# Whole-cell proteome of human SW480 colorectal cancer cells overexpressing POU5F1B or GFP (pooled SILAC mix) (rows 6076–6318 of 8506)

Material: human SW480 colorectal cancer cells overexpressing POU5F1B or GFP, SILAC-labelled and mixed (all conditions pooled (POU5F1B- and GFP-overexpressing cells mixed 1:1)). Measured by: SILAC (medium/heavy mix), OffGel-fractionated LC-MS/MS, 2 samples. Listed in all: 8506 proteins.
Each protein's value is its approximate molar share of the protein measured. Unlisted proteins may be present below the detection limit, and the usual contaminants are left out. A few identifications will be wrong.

* DAB2 (Disabled homolog 2)  4.3 ppm
* PUS7L (Pseudouridylate synthase PUS7L)  4.3 ppm
* ZNF146 (Zinc finger protein OZF)  4.3 ppm
* UBXN2A (UBX domain-containing protein 2A)  4.3 ppm
* LPIN3 (Phosphatidate phosphatase LPIN3)  4.3 ppm
* CEP295 (Centrosomal protein of 295 kDa)  4.3 ppm
* PIK3R2 (Phosphatidylinositol 3-kinase regulatory subunit beta)  4.3 ppm
* SLC23A2 (Solute carrier family 23 member 2)  4.3 ppm
* PRR11 (Proline-rich protein 11)  4.2 ppm
* ASB1 (Ankyrin repeat and SOCS box protein 1)  4.2 ppm
* TCEA3 (Transcription elongation factor A protein 3)  4.2 ppm
* SPATA13 (Spermatogenesis-associated protein 13)  4.2 ppm
* RMI2 (RecQ-mediated genome instability protein 2)  4.2 ppm
* BRAF (Serine/threonine-protein kinase B-raf)  4.2 ppm
* TTC33 (Tetratricopeptide repeat protein 33)  4.2 ppm
* DECR2 (Peroxisomal 2,4-dienoyl-CoA reductase [(3E)-enoyl-CoA-producing])  4.2 ppm
* PAXIP1 (PAX-interacting protein 1)  4.2 ppm
* FBXL3 (F-box/LRR-repeat protein 3)  4.2 ppm
* ZMYM1 (Zinc finger MYM-type protein 1)  4.2 ppm
* ARAP3 (Arf-GAP with Rho-GAP domain, ANK repeat and PH domain-containing protein 3)  4.2 ppm
* PPP2R2D (Serine/threonine-protein phosphatase 2A 55 kDa regulatory subunit B delta isoform)  4.2 ppm
* TMEM120A (Transmembrane protein 120A)  4.2 ppm
* SLC25A36 (Solute carrier family 25 member 36)  4.2 ppm
* TRIOBP (TRIO and F-actin-binding protein)  4.2 ppm
* CEP76 (Centrosomal protein of 76 kDa)  4.2 ppm
* QSER1 (Glutamine and serine rich 1)  4.2 ppm
* CARD8 (Caspase recruitment domain-containing protein 8)  4.2 ppm
* PTOV1 (Prostate tumor-overexpressed gene 1 protein)  4.2 ppm
* PTPRA (Receptor-type tyrosine-protein phosphatase alpha)  4.2 ppm
* SECISBP2 (Selenocysteine insertion sequence-binding protein 2)  4.2 ppm
* PRMT9 (Protein arginine N-methyltransferase 9)  4.2 ppm
* LDLRAP1 (Low density lipoprotein receptor adapter protein 1)  4.2 ppm
* DSTYK (Dual serine/threonine and tyrosine protein kinase)  4.2 ppm
* PRMT6 (Protein arginine N-methyltransferase 6)  4.2 ppm
* NANOS1 (Nanos homolog 1)  4.2 ppm, seen in 1 of 2
* MBLAC2 (Acyl-coenzyme A thioesterase MBLAC2)  4.2 ppm
* MID1IP1 (Mid1-interacting protein 1)  4.2 ppm
* ITGB1BP1 (Integrin beta-1-binding protein 1)  4.2 ppm
* DENND2D (DENN domain-containing protein 2D)  4.2 ppm
* FBXL12 (F-box/LRR-repeat protein 12)  4.2 ppm
* MARF1 (Meiosis regulator and mRNA stability factor 1)  4.2 ppm
* WNT5A (Protein Wnt-5a)  4.2 ppm
* EXPH5 (Exophilin-5)  4.2 ppm
* DNAAF2 (Protein kintoun)  4.2 ppm
* CTSS (Cathepsin S)  4.2 ppm, seen in 1 of 2
* FAM185A (Protein FAM185A)  4.2 ppm
* CGN (Cingulin)  4.2 ppm
* SH3PXD2B (SH3 and PX domain-containing protein 2B)  4.2 ppm
* ATG2A (Autophagy-related protein 2 homolog A)  4.2 ppm
* MAN1A2 (Mannosyl-oligosaccharide 1,2-alpha-mannosidase IB)  4.2 ppm
* NEK3 (Serine/threonine-protein kinase Nek3)  4.2 ppm
* SKIL (Ski-like protein)  4.1 ppm
* NTAQ1 (Protein N-terminal glutamine amidohydrolase)  4.1 ppm
* ASB9 (Ankyrin repeat and SOCS box protein 9)  4.1 ppm
* ME3 (NADP-dependent malic enzyme, mitochondrial)  4.1 ppm
* CPVL (Probable serine carboxypeptidase CPVL)  4.1 ppm
* PSRC1 (Proline/serine-rich coiled-coil protein 1)  4.1 ppm
* SLC20A1 (Sodium-dependent phosphate transporter 1)  4.1 ppm
* MON1B (Vacuolar fusion protein MON1 homolog B)  4.1 ppm
* WDR91 (WD repeat-containing protein 91)  4.1 ppm
* FOXJ3 (Forkhead box protein J3)  4.1 ppm
* RCHY1 (RING finger and CHY zinc finger domain-containing protein 1)  4.1 ppm
* DONSON (Protein downstream neighbor of Son)  4.1 ppm
* GJB1 (Gap junction beta-1 protein)  4.1 ppm
* CLCC1 (Chloride channel CLIC-like protein 1)  4.1 ppm
* CAMK1D (Calcium/calmodulin-dependent protein kinase type 1D)  4.1 ppm
* RNF31 (E3 ubiquitin-protein ligase RNF31)  4.1 ppm
* TM2D3 (TM2 domain-containing protein 3)  4.1 ppm
* DGLUCY (D-glutamate cyclase, mitochondrial)  4.1 ppm
* PDK1 ([Pyruvate dehydrogenase (acetyl-transferring)] kinase isozyme 1, mitochondrial)  4.1 ppm
* DOCK5 (Dedicator of cytokinesis protein 5)  4.1 ppm
* HSP90AA5P (Putative heat shock protein HSP 90-alpha A5)  4.1 ppm
* UBTD2 (Ubiquitin domain-containing protein 2)  4.1 ppm
* ACOX3 (Peroxisomal acyl-coenzyme A oxidase 3)  4.1 ppm
* SOS1 (Son of sevenless homolog 1)  4.1 ppm
* HABP4 (Intracellular hyaluronan-binding protein 4)  4.1 ppm
* SDHAF3 (Succinate dehydrogenase assembly factor 3, mitochondrial)  4.1 ppm
* TNRC6A (Trinucleotide repeat-containing gene 6A protein)  4.1 ppm
* PDSS2 (All trans-polyprenyl-diphosphate synthase PDSS2)  4.1 ppm
* LTBR (Tumor necrosis factor receptor superfamily member 3)  4.1 ppm
* DNMT3A (DNA (cytosine-5)-methyltransferase 3A)  4 ppm
* TMEM68 (DGAT1/2-independent enzyme synthesizing storage lipids)  4 ppm
* PARP2 (Poly [ADP-ribose] polymerase 2)  4 ppm
* NUDT12 (NAD-capped RNA hydrolase NUDT12)  4 ppm
* RFXAP (Regulatory factor X-associated protein)  4 ppm
* MINDY3 (Ubiquitin carboxyl-terminal hydrolase MINDY-3)  4 ppm
* ATM (Serine-protein kinase ATM)  4 ppm
* CAVIN2 (Caveolae-associated protein 2)  4 ppm
* HSD17B8 ((3R)-3-hydroxyacyl-CoA dehydrogenase)  4 ppm
* IRF5 (Interferon regulatory factor 5)  4 ppm
* CRIP2 (Cysteine-rich protein 2)  4 ppm
* PITX1/PITX2 (Pituitary homeobox 1)  4 ppm
* BCAS4 (Breast carcinoma-amplified sequence 4)  4 ppm
* VPS41 (Vacuolar protein sorting-associated protein 41 homolog)  4 ppm
* CDIN1 (CDAN1-interacting nuclease 1)  4 ppm
* TRIO (Triple functional domain protein)  4 ppm
* TTPA (Alpha-tocopherol transfer protein)  4 ppm
* ENAH (Protein enabled homolog)  4 ppm
* SLC49A4 (Solute carrier family 49 member 4)  4 ppm
* TCF3 (Transcription factor E2-alpha)  4 ppm
* NSMAF (Protein FAN)  4 ppm
* SYNE2 (Nesprin-2)  4 ppm
* NFRKB (Nuclear factor related to kappa-B-binding protein)  4 ppm
* DCAF4 (DDB1- and CUL4-associated factor 4)  4 ppm
* DGKZ (Diacylglycerol kinase zeta)  4 ppm
* RCBTB1 (RCC1 and BTB domain-containing protein 1)  4 ppm
* MAPK8 (Mitogen-activated protein kinase 8)  4 ppm
* SPG11 (Spatacsin)  4 ppm
* TTC12 (Tetratricopeptide repeat protein 12)  4 ppm
* KDM4A (Lysine-specific demethylase 4A)  4 ppm
* CABLES2 (CDK5 and ABL1 enzyme substrate 2)  4 ppm
* ANKRD26 (Ankyrin repeat domain-containing protein 26)  4 ppm
* CEP192 (Centrosomal protein of 192 kDa)  4 ppm
* GALNT1 (Polypeptide N-acetylgalactosaminyltransferase 1)  4 ppm
* PRDM10 (PR domain zinc finger protein 10)  4 ppm
* STK17A (Serine/threonine-protein kinase 17A)  4 ppm
* PPARD (Peroxisome proliferator-activated receptor delta)  4 ppm
* PYGO2 (Pygopus homolog 2)  3.9 ppm
* MEF2D (Myocyte-specific enhancer factor 2D)  3.9 ppm
* FAM83G (Protein FAM83G)  3.9 ppm
* GLI3 (Transcriptional activator GLI3)  3.9 ppm
* DAG1 (Dystroglycan 1)  3.9 ppm
* ABCB10 (ATP-binding cassette sub-family B member 10, mitochondrial)  3.9 ppm
* CADM1 (Cell adhesion molecule 1)  3.9 ppm
* EME1 (Structure-specific endonuclease subunit EME1)  3.9 ppm
* ZBED5 (Zinc finger BED domain-containing protein 5)  3.9 ppm
* ALKBH2 (DNA oxidative demethylase ALKBH2)  3.9 ppm
* Mgu (Uroporphyrinogen-III synthase)  3.9 ppm
* TRAF3 (TNF receptor-associated factor 3)  3.9 ppm
* IDS (Iduronate 2-sulfatase)  3.9 ppm
* FAM221A (Protein FAM221A)  3.9 ppm
* DCAF10 (DDB1- and CUL4-associated factor 10)  3.9 ppm
* PIGQ (Phosphatidylinositol N-acetylglucosaminyltransferase subunit Q)  3.9 ppm
* SENP5 (Sentrin-specific protease 5)  3.9 ppm
* KYAT1 (Kynurenine--oxoglutarate transaminase 1)  3.9 ppm
* ESCO2 (N-acetyltransferase ESCO2)  3.9 ppm
* NRP1 (Neuropilin-1)  3.9 ppm
* AGA (N(4)-(beta-N-acetylglucosaminyl)-L-asparaginase)  3.9 ppm
* GGNBP2 (Gametogenetin-binding protein 2)  3.9 ppm
* PIGW (Glucosaminyl-phosphatidylinositol-acyltransferase PIGW)  3.9 ppm
* IFT70A (Intraflagellar transport protein 70A)  3.9 ppm
* CHD7 (Chromodomain-helicase-DNA-binding protein 7)  3.9 ppm
* ALDH1L1 (Cytosolic 10-formyltetrahydrofolate dehydrogenase)  3.9 ppm
* ARMC9 (LisH domain-containing protein ARMC9)  3.9 ppm
* PALLD (Palladin)  3.8 ppm
* MFSD6 (Major facilitator superfamily domain-containing protein 6)  3.8 ppm
* BRD1 (Bromodomain-containing protein 1)  3.8 ppm
* SPOP (Speckle-type POZ protein)  3.8 ppm
* TEPSIN (AP-4 complex accessory subunit Tepsin)  3.8 ppm
* CTBS (Di-N-acetylchitobiase)  3.8 ppm
* AKAP13 (A-kinase anchor protein 13)  3.8 ppm
* PRPF18 (Pre-mRNA-splicing factor 18)  3.8 ppm
* DNAJC30 (DnaJ homolog subfamily C member 30, mitochondrial)  3.8 ppm
* DOCK1 (Dedicator of cytokinesis protein 1)  3.8 ppm
* RCOR3 (REST corepressor 3)  3.8 ppm
* BCR (Breakpoint cluster region protein)  3.8 ppm
* KLHDC2 (Kelch domain-containing protein 2)  3.8 ppm
* ZCCHC3 (Zinc finger CCHC domain-containing protein 3)  3.8 ppm
* SIRPA/SIRPB1 (Tyrosine-protein phosphatase non-receptor type substrate 1)  3.8 ppm
* RICTOR (Rapamycin-insensitive companion of mTOR)  3.8 ppm
* B4GALT5 (Beta-1,4-galactosyltransferase 5)  3.8 ppm
* RASAL2 (Ras GTPase-activating protein nGAP)  3.8 ppm
* POT1 (Protection of telomeres protein 1)  3.8 ppm
* NFKBIA (NF-kappa-B inhibitor alpha)  3.8 ppm
* TMEM186 (Transmembrane protein 186)  3.8 ppm
* FGD5 (FYVE, RhoGEF and PH domain-containing protein 5)  3.8 ppm
* ABITRAM (Protein Abitram)  3.8 ppm
* RBM18 (Probable RNA-binding protein 18)  3.8 ppm
* APBB2 (Amyloid beta precursor protein binding family B member 2)  3.8 ppm
* SMUG1 (Single-strand selective monofunctional uracil DNA glycosylase)  3.8 ppm
* ZFP30 (Zinc finger protein 30 homolog)  3.8 ppm
* LIN9 (Protein lin-9 homolog)  3.7 ppm
* GRAP (GRB2-related adapter protein)  3.7 ppm
* MPV17L2 (Mpv17-like protein 2)  3.7 ppm
* DERPC (Decreased expression in renal and prostate cancer protein)  3.7 ppm
* FBLIM1 (Filamin-binding LIM protein 1)  3.7 ppm
* SLC1A3 (Excitatory amino acid transporter 1)  3.7 ppm
* DPP8 (Dipeptidyl peptidase 8)  3.7 ppm
* RMDN2 (Regulator of microtubule dynamics protein 2)  3.7 ppm
* SP2 (Transcription factor Sp2)  3.7 ppm
* ASB4 (Ankyrin repeat and SOCS box protein 4)  3.7 ppm
* DYNC2I2 (Cytoplasmic dynein 2 intermediate chain 2)  3.7 ppm
* RNFT1 (E3 ubiquitin-protein ligase RNFT1)  3.7 ppm
* CD8B/CD8B2 (T-cell surface glycoprotein CD8 beta chain)  3.7 ppm
* SPANXB1 (Sperm protein associated with the nucleus on the X chromosome B1)  3.7 ppm
* MET (Hepatocyte growth factor receptor)  3.7 ppm
* ZNF445 (Zinc finger protein 445)  3.7 ppm
* FER (Tyrosine-protein kinase Fer)  3.7 ppm
* RWDD2B (RWD domain-containing protein 2B)  3.7 ppm
* ADPRM (Manganese-dependent ADP-ribose/CDP-alcohol diphosphatase)  3.7 ppm
* FOXM1 (Forkhead box protein M1)  3.7 ppm
* ABRAXAS1 (BRCA1-A complex subunit Abraxas 1)  3.7 ppm
* MSI1 (RNA-binding protein Musashi homolog 1)  3.7 ppm, seen in 1 of 2
* CEP120 (Centrosomal protein of 120 kDa)  3.7 ppm
* AHCYL2 (Adenosylhomocysteinase 3)  3.7 ppm
* PFKFB4 (6-phosphofructo-2-kinase/fructose-2,6-bisphosphatase 4)  3.7 ppm
* SLC25A16 (Solute carrier family 25 member 16)  3.7 ppm
* ZHX2 (Zinc fingers and homeoboxes protein 2)  3.7 ppm
* RELB (Transcription factor RelB)  3.7 ppm
* MFSD12 (Major facilitator superfamily domain-containing protein 12)  3.6 ppm
* B4GALT1 (Beta-1,4-galactosyltransferase 1)  3.6 ppm
* EFCAB14 (EF-hand calcium-binding domain-containing protein 14)  3.6 ppm
* EPHB2 (Ephrin type-B receptor 2)  3.6 ppm
* NTAN1 (Protein N-terminal asparagine amidohydrolase)  3.6 ppm
* CPNE2 (Copine-2)  3.6 ppm
* FOXP4 (Forkhead box protein P4)  3.6 ppm
* IGFBP4 (Insulin-like growth factor-binding protein 4)  3.6 ppm
* PLSCR3 (Phospholipid scramblase 3)  3.6 ppm
* CENPP (Centromere protein P)  3.6 ppm
* NATD1 (Protein NATD1)  3.6 ppm
* TRIM41 (E3 ubiquitin-protein ligase TRIM41)  3.6 ppm
* LACC1 (Purine nucleoside phosphorylase LACC1)  3.6 ppm
* ZMYM4 (Zinc finger MYM-type protein 4)  3.6 ppm
* KIAA1217 (Sickle tail protein homolog)  3.6 ppm
* SH2B1 (SH2B adapter protein 1)  3.6 ppm
* R3HCC1L (Coiled-coil domain-containing protein R3HCC1L)  3.6 ppm
* PLD1 (Phospholipase D1)  3.6 ppm
* MLLT10 (Protein AF-10)  3.6 ppm
* ZNFX1 (NFX1-type zinc finger-containing protein 1)  3.6 ppm
* TMCO4 (Transmembrane and coiled-coil domain-containing protein 4)  3.6 ppm
* L3MBTL2 (Lethal(3)malignant brain tumor-like protein 2)  3.6 ppm
* POM121 (Nuclear envelope pore membrane protein POM 121)  3.6 ppm
* HEXD (Hexosaminidase D)  3.6 ppm
* PPP2R3A (Serine/threonine-protein phosphatase 2A regulatory subunit B'' subunit alpha)  3.6 ppm
* CIR1 (Corepressor interacting with RBPJ 1)  3.6 ppm
* TDRD7 (Tudor domain-containing protein 7)  3.5 ppm
* CCNT2 (Cyclin-T2)  3.5 ppm
* RAB17 (Ras-related protein Rab-17)  3.5 ppm
* PTK2 (Focal adhesion kinase 1)  3.5 ppm
* MLX (Max-like protein X)  3.5 ppm
* PMS1 (PMS1 protein homolog 1)  3.5 ppm
* NFE2L3 (Nuclear factor erythroid 2-related factor 3)  3.5 ppm
* CDKN3 (Cyclin-dependent kinase inhibitor 3)  3.5 ppm
* KLF3 (Krueppel-like factor 3)  3.5 ppm
* CTDNEP1 (CTD nuclear envelope phosphatase 1)  3.5 ppm
* APPBP2 (Amyloid protein-binding protein 2)  3.5 ppm
* MKRN1 (E3 ubiquitin-protein ligase makorin-1)  3.5 ppm
* TMEM59 (Transmembrane protein 59)  3.5 ppm
* RAVER2 (Ribonucleoprotein PTB-binding 2)  3.5 ppm
* HUS1 (Checkpoint protein HUS1)  3.5 ppm
* FAM234B (Protein FAM234B)  3.5 ppm
* MINK1 (Misshapen-like kinase 1)  3.5 ppm
* MRTFA (Myocardin-related transcription factor A)  3.5 ppm